# Oryza sativa Os06g0531900 Os06g0531900 protein

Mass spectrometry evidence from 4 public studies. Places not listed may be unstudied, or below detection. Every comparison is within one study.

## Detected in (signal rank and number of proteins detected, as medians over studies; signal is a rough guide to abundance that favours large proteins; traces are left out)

  shoot; #910 of 4300 (1 study)
  shoot (Oryza sativa with Rhizoctonia solani); #1100 of 4300 (1 study)
  leaf; #2600 of 6800 (2 studies, 1600 to 3600)
  seedling; #2800 of 4200 (1 study)

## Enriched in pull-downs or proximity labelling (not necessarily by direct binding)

  pull-down from GPX1-overexpressing line vs wild type [pull-downs from native extracts of 2-week-old rice seedlings]: 4.2-fold (n=3)